Methylthioadenosine/S-adenosyl homocysteine nucleosidase (Os06g0112200), Oryza sativa [Q9LHZ0]

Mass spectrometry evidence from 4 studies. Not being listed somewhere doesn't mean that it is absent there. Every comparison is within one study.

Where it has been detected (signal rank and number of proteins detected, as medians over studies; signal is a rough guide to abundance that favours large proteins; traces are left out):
seed — #2300 of 6000 (1 study)
shoot — #2100 of 4300 (1 study)
seedling — #2100 of 4200 (1 study)
shoot (Oryza sativa with Rhizoctonia solani) — #2200 of 4300 (1 study)
leaf — #3700 of 9100 (2 studies, 1800 to 5500)